## At2g35810, Ureidoglycolate hydrolase, Arabidopsis thaliana [AT2G35810]

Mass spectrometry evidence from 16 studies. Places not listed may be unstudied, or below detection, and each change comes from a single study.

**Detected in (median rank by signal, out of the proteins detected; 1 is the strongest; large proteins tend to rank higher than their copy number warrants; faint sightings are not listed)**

• leaf [rank 950 of 2400 (4 studies, 830 to 1200)]
• seedling [rank 2100 of 6100 (5 studies, 1300 to 3800)]
• whole plant [rank 2400 of 7700 (2 studies, 1900 to 3000)]
• root [rank 2300 of 6200 (2 studies, 1400 to 3100)]
• leaf epidermis [rank 2000 of 3700 (1 study)]
• leaf epidermis (Arabidopsis thaliana with Fusarium graminearum) [rank 2300 of 3600 (1 study)]

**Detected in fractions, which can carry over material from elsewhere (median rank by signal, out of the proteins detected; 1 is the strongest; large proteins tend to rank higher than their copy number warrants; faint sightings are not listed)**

• hypocotyl, cytosol [rank 600 of 2900 (1 study)]

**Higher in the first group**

• Arabidopsis thaliana Col-0 plants; nitrogen starvation vs control with nitrogen: 1.9-fold (n=4)
• Arabidopsis thaliana plants; nitrogen starvation vs control with nitrogen, in atg5 knockout: 1.6-fold (n=4)
• Arabidopsis thaliana plants; nitrogen starvation vs control with nitrogen, in atg7 knockout: 1.8-fold (n=4)
• Arabidopsis thaliana plants; nitrogen starvation vs control with nitrogen, in atg8 nine-gene mutant: 1.7-fold (n=4)

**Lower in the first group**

• leaves of hydroponically grown Arabidopsis thaliana plants carrying dexamethasone-inducible Agrobacterium ipt (DEX:IPT); cold (5 °C, 7 days) in the dark vs 20 °C at standard light, both with dexamethasone: 2.5-fold